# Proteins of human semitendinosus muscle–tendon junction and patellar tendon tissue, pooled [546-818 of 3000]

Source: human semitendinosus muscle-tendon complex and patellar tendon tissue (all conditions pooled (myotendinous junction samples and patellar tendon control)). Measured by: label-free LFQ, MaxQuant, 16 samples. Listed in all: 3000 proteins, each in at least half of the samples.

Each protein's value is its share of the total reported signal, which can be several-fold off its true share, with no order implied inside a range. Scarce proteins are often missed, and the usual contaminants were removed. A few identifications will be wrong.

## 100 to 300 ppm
- ACOT2, Acyl-coenzyme A thioesterase 2, mitochondrial
- ACTA2/ACTG2, Actin, aortic smooth muscle
- ACTR1A, Alpha-centractin
- ADHFE1, Hydroxyacid-oxoacid transhydrogenase, mitochondrial
- AKR1C1, Aldo-keto reductase family 1 member C1
- ALDH4A1, Delta-1-pyrroline-5-carboxylate dehydrogenase, mitochondrial
- ARF1/ARF3, ADP-ribosylation factor 1
- ATP5MK, ATP synthase F(0) complex subunit k, mitochondrial
- CAST, Calpastatin
- CCT6A, T-complex protein 1 subunit zeta
- CCT8, T-complex protein 1 subunit theta
- DDOST, Dolichyl-diphosphooligosaccharide--protein glycosyltransferase 48 kDa subunit
- DLAT, Dihydrolipoyllysine-residue acetyltransferase component of pyruvate dehydrogenase complex, mitochondrial
- ECH1, Delta(3,5)-Delta(2,4)-dienoyl-CoA isomerase, mitochondrial
- EIF3A, Eukaryotic translation initiation factor 3 subunit A
- ESYT2, Extended synaptotagmin-2
- EZR, Ezrin
- F2, Prothrombin
- FABP5, Fatty acid-binding protein 5
- FAM162A, Protein FAM162A
- FECH, Ferrochelatase, mitochondrial
- FSCN1, Fascin
- GPD1L, Glycerol-3-phosphate dehydrogenase 1-like protein
- GRHPR, Glyoxylate reductase/hydroxypyruvate reductase
- HHATL, Protein-cysteine N-palmitoyltransferase HHAT-like protein
- HIBADH, 3-hydroxyisobutyrate dehydrogenase, mitochondrial
- HIBCH, 3-hydroxyisobutyryl-CoA hydrolase, mitochondrial
- HNRNPD, Heterogeneous nuclear ribonucleoprotein D0
- HNRNPR, Heterogeneous nuclear ribonucleoprotein R
- LAMP1, Lysosome-associated membrane glycoprotein 1
- LNPK, Endoplasmic reticulum junction formation protein lunapark
- MACROD1, ADP-ribose glycohydrolase MACROD1
- MAOA, Amine oxidase [flavin-containing] A
- MARCKS, Myristoylated alanine-rich C-kinase substrate
- MT-CO3, Cytochrome c oxidase subunit 3
- NDUFB8, NADH dehydrogenase [ubiquinone] 1 beta subcomplex subunit 8, mitochondrial
- NDUFS6, NADH dehydrogenase [ubiquinone] iron-sulfur protein 6, mitochondrial
- PA2G4, Proliferation-associated protein 2G4
- PGRMC1, Membrane-associated progesterone receptor component 1
- PHPT1, 14 kDa phosphohistidine phosphatase
- PLIN3, Perilipin-3
- PPP1CB, Serine/threonine-protein phosphatase PP1-beta catalytic subunit
- RPL23A, Large ribosomal subunit protein uL23
- RPL6, Large ribosomal subunit protein eL6
- RPS14, Small ribosomal subunit protein uS11
- RPS3A, Small ribosomal subunit protein eS1
- RPS7, Small ribosomal subunit protein eS7
- S100A13, Protein S100-A13
- SEPTIN2, Septin-2
- SH3BGR, SH3 domain-binding glutamic acid-rich protein
- SORBS2, Sorbin and SH3 domain-containing protein 2
- TUBB, Tubulin beta chain
- TWF2, Twinfilin-2
- XIRP1, Xin actin-binding repeat-containing protein 1

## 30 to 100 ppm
- ACADS, Short-chain specific acyl-CoA dehydrogenase, mitochondrial
- ACTC1, Actin, alpha cardiac muscle 1
- ADIPOQ, Adiponectin
- ADSL, Adenylosuccinate lyase
- AK2, Adenylate kinase 2, mitochondrial
- AKR1C3, Aldo-keto reductase family 1 member C3
- ALDH1B1, Aldehyde dehydrogenase X, mitochondrial
- ALDH2, Aldehyde dehydrogenase, mitochondrial
- ALDH3A2, Aldehyde dehydrogenase family 3 member A2
- ALDH5A1, Succinate-semialdehyde dehydrogenase, mitochondrial
- ALDH7A1, Alpha-aminoadipic semialdehyde dehydrogenase
- ALDOC, Fructose-bisphosphate aldolase C
- ANXA7, Annexin A7
- AP2B1, AP-2 complex subunit beta
- APOOL, MICOS complex subunit MIC27
- ARPC2, Actin-related protein 2/3 complex subunit 2
- ASPH, Aspartyl/asparaginyl beta-hydroxylase
- ATIC, Bifunctional purine biosynthesis protein ATIC
- ATP1B1, Sodium/potassium-transporting ATPase subunit beta-1
- ATP5F1D, ATP synthase F(1) complex subunit delta, mitochondrial
- ATP5MF, ATP synthase F(0) complex subunit f, mitochondrial
- ATP5MG, ATP synthase F(0) complex subunit g, mitochondrial
- BASP1, Brain acid soluble protein 1
- BSG, Basigin
- C1QBP, Complement component 1 Q subcomponent-binding protein, mitochondrial
- C9, Complement component C9
- CACNB1, Voltage-dependent L-type calcium channel subunit beta-1
- CACNG1, Voltage-dependent calcium channel gamma-1 subunit
- CAV2, Caveolin-2
- CBR1, Carbonyl reductase [NADPH] 1
- CCT2, T-complex protein 1 subunit beta
- CCT3, T-complex protein 1 subunit gamma
- CCT5, T-complex protein 1 subunit epsilon
- CFB, Complement factor B
- CHAD, Chondroadherin
- CNN3, Calponin-3
- COL15A1, Collagen alpha-1(XV) chain
- COL3A1, Collagen alpha-1(III) chain
- COQ5, 2-methoxy-6-polyprenyl-1,4-benzoquinol methylase, mitochondrial
- CPT1B, Carnitine O-palmitoyltransferase 1, muscle isoform
- CPT2, Carnitine O-palmitoyltransferase 2, mitochondrial
- CRIP2, Cysteine-rich protein 2
- CTNNA1, Catenin alpha-1
- CTSD, Cathepsin D
- CTTN, Src substrate cortactin
- CYB5A, Cytochrome b5
- CYBRD1, Plasma membrane ascorbate-dependent reductase CYBRD1
- DCTN1, Dynactin subunit 1
- DCTN2, Dynactin subunit 2
- DDAH2, Putative hydrolase DDAH2
- DDB1, DNA damage-binding protein 1
- DDT/DDTL, D-dopachrome decarboxylase
- DGLUCY, D-glutamate cyclase, mitochondrial
- DHRS7, Dehydrogenase/reductase SDR family member 7
- ECI1, Enoyl-CoA delta isomerase 1, mitochondrial
- EEF1D, Elongation factor 1-delta
- EEF1G, Elongation factor 1-gamma
- EIF4A2, Eukaryotic initiation factor 4A-II
- ENDOD1, Endonuclease domain-containing 1 protein
- EPRS1, Bifunctional glutamate/proline--tRNA ligase
- ERGIC1, Endoplasmic reticulum-Golgi intermediate compartment protein 1
- FLOT1, Flotillin-1
- FUNDC2, FUN14 domain-containing protein 2
- GBE1, 1,4-alpha-glucan-branching enzyme
- GNA11, Guanine nucleotide-binding protein subunit alpha-11
- GSR, Glutathione reductase, mitochondrial
- GSTM1, Glutathione S-transferase Mu 1
- GSTM3, Glutathione S-transferase Mu 3
- GSTO1, Glutathione S-transferase omega-1
- H2BC21, Histone H2B type 2-E
- HLA-A, HLA class I histocompatibility antigen, A alpha chain
- HMGB2, High mobility group protein B2
- HMGN2, Non-histone chromosomal protein HMG-17
- HNRNPH1, Heterogeneous nuclear ribonucleoprotein H
- HNRNPL, Heterogeneous nuclear ribonucleoprotein L
- HNRNPM, Heterogeneous nuclear ribonucleoprotein M
- HSPA6/HSPA7, Heat shock 70 kDa protein 6
- HSPE1, 10 kDa heat shock protein, mitochondrial
- IDH1, Isocitrate dehydrogenase [NADP] cytoplasmic
- IDH3A, Isocitrate dehydrogenase [NAD] subunit alpha, mitochondrial
- IDH3B, Isocitrate dehydrogenase [NAD] subunit beta, mitochondrial
- IDI2, Isopentenyl-diphosphate delta-isomerase 2
- IGFN1, Immunoglobulin-like and fibronectin type III domain-containing protein 1
- IGHM, Immunoglobulin heavy constant mu
- IGKV2-28/IGKV2D-28, Immunoglobulin kappa variable 2-28
- ILF3, Interleukin enhancer-binding factor 3
- ILK, Scaffold protein ILK
- JPH2, Junctophilin-2
- KARS1, Lysine--tRNA ligase
- KLHL40, Kelch-like protein 40
- KTN1, Kinectin
- LIMA1, LIM domain and actin-binding protein 1
- LMCD1, LIM and cysteine-rich domains protein 1
- LRPAP1, Alpha-2-macroglobulin receptor-associated protein
- LRRC20, Leucine-rich repeat-containing protein 20
- LTBP2, Latent-transforming growth factor beta-binding protein 2
- MAPT, Microtubule-associated protein tau
- MATN2, Matrilin-2
- MCAM, Cell surface glycoprotein MUC18
- MECP2, Methyl-CpG-binding protein 2
- MYH13, Myosin-13
- MYLK, Myosin light chain kinase, smooth muscle
- MYLK2, Myosin light chain kinase 2, skeletal/cardiac muscle
- MYOZ3, Myozenin-3
- NACA, Nascent polypeptide-associated complex subunit alpha, muscle-specific form
- NDUFA2, NADH dehydrogenase [ubiquinone] 1 alpha subcomplex subunit 2
- NDUFA4, Cytochrome c oxidase subunit NDUFA4
- NDUFB4, NADH dehydrogenase [ubiquinone] 1 beta subcomplex subunit 4
- NDUFB5, NADH dehydrogenase [ubiquinone] 1 beta subcomplex subunit 5, mitochondrial
- NDUFB6, NADH dehydrogenase [ubiquinone] 1 beta subcomplex subunit 6
- NDUFS5, NADH dehydrogenase [ubiquinone] iron-sulfur protein 5
- NDUFS8, NADH dehydrogenase [ubiquinone] iron-sulfur protein 8, mitochondrial
- NES, Nestin
- NID1, Nidogen-1
- NIPSNAP3B, Protein NipSnap homolog 3B
- NONO, Non-POU domain-containing octamer-binding protein
- NT5C3A, Cytosolic 5'-nucleotidase 3A
- NT5E, 5'-nucleotidase
- NUTF2, Nuclear transport factor 2
- OCIAD1, OCIA domain-containing protein 1
- OLA1, Obg-like ATPase 1
- OLFML3, Olfactomedin-like protein 3
- OPA1, Dynamin-like GTPase OPA1, mitochondrial
- OXCT1, Succinyl-CoA:3-ketoacid coenzyme A transferase 1, mitochondrial
- PADI2, Protein-arginine deiminase type-2
- PAFAH1B1, Platelet-activating factor acetylhydrolase IB subunit beta
- PCOLCE, Procollagen C-endopeptidase enhancer 1
- PDCD6IP, Programmed cell death 6-interacting protein
- PDGFRB, Platelet-derived growth factor receptor beta
- PDIA6, Protein disulfide-isomerase A6
- PDLIM1, PDZ and LIM domain protein 1
- PECAM1, Platelet endothelial cell adhesion molecule
- PGAM1, Phosphoglycerate mutase 1
- PGM5, Phosphoglucomutase-like protein 5
- PHKB, Phosphorylase b kinase regulatory subunit beta
- PPIF, Peptidyl-prolyl cis-trans isomerase F, mitochondrial
- PPP3CA, Protein phosphatase 3 catalytic subunit alpha
- PRKACA, cAMP-dependent protein kinase catalytic subunit alpha
- PRKAR1A, cAMP-dependent protein kinase type I-alpha regulatory subunit
- PRKAR2A, cAMP-dependent protein kinase type II-alpha regulatory subunit
- PSAP, Prosaposin
- PSMA1, Proteasome subunit alpha type-1
- PSMA3, Proteasome subunit alpha type-3
- PSMA5, Proteasome subunit alpha type-5
- PSMA7, Proteasome subunit alpha type-7
- PSME1, Proteasome activator complex subunit 1
- PSME2, Proteasome activator complex subunit 2
- PTBP1, Polypyrimidine tract-binding protein 1
- RAB11B/RAB11A, Ras-related protein Rab-11B
- RAB14, Ras-related protein Rab-14
- RAB2A, Ras-related protein Rab-2A
- RAN, GTP-binding nuclear protein Ran
- RBM3, RNA-binding protein 3
- RCN1, Reticulocalbin-1
- RDX, Radixin
- RPL10, Large ribosomal subunit protein uL16
- RPL12, Large ribosomal subunit protein uL11
- RPL13, Large ribosomal subunit protein eL13
- RPL15, Large ribosomal subunit protein eL15
- RPL26, Large ribosomal subunit protein uL24
- RPL3, Large ribosomal subunit protein uL3
- RPL4, Large ribosomal subunit protein uL4
- RPL7, Large ribosomal subunit protein uL30
- RPL7A, Large ribosomal subunit protein eL8
- RPL8, Large ribosomal subunit protein uL2
- RPS10/RPS10P5, Small ribosomal subunit protein eS10
- RPS11, Small ribosomal subunit protein uS17
- RPS13, Small ribosomal subunit protein uS15
- RPS15, Small ribosomal subunit protein uS19
- RPS16, Small ribosomal subunit protein uS9
- RPS17, Small ribosomal subunit protein eS17
- RPS18, Small ribosomal subunit protein uS13
- RPS20, Small ribosomal subunit protein uS10
- RPS23, Small ribosomal subunit protein uS12
- RPS28, Small ribosomal subunit protein eS28
- RPS3, Small ribosomal subunit protein uS3
- RPS6, Small ribosomal subunit protein eS6
- RRAS, Ras-related protein R-Ras
- RRBP1, Ribosome-binding protein 1
- RTCB, RNA-splicing ligase RtcB homolog
- RTN3, Reticulon-3
- S100A11, Protein S100-A11
- S100A9, Protein S100-A9
- SAMM50, Sorting and assembly machinery component 50 homolog
- SAR1A, Small COPII coat GTPase SAR1A
- SELENBP1, Methanethiol oxidase
- SEPTIN11, Septin-11
- SERBP1, SERPINE1 mRNA-binding protein 1
- SET, Protein SET
- SFPQ, Splicing factor, proline- and glutamine-rich
- SLC16A1, Monocarboxylate transporter 1
- SLC25A24, Mitochondrial adenyl nucleotide antiporter SLC25A24
- SLC44A2, Choline transporter-like protein 2
- SLC4A1, Band 3 anion transport protein
- SMPX, Small muscular protein
- SMTNL1, Smoothelin-like protein 1
- SNTA1, Alpha-1-syntrophin
- SRSF3, Serine/arginine-rich splicing factor 3
- STIM1, Stromal interaction molecule 1
- STX4, Syntaxin-4
- SUN2, SUN domain-containing protein 2
- TAGLN2, Transgelin-2
- TALDO1, Transaldolase
- TMPO, Lamina-associated polypeptide 2, isoforms beta/gamma
- TMSB4X, Thymosin beta-4
- TMT1A, Thiol S-methyltransferase TMT1A
- TMX4, Thioredoxin-related transmembrane protein 4
- TOR1AIP1, Torsin-1A-interacting protein 1
- TPD52L2, Tumor protein D54
- TSN, Translin
- TUBA4A, Tubulin alpha-4A chain
- UBE2N, Ubiquitin-conjugating enzyme E2 N
- UQCRH, Cytochrome b-c1 complex subunit 6, mitochondrial
- UTRN, Utrophin
- VAMP3, Vesicle-associated membrane protein 3
- VAPB, Vesicle-associated membrane protein-associated protein B/C
- WARS1, Tryptophan--tRNA ligase, cytoplasmic
- YWHAH, 14-3-3 protein eta
- YWHAQ, 14-3-3 protein theta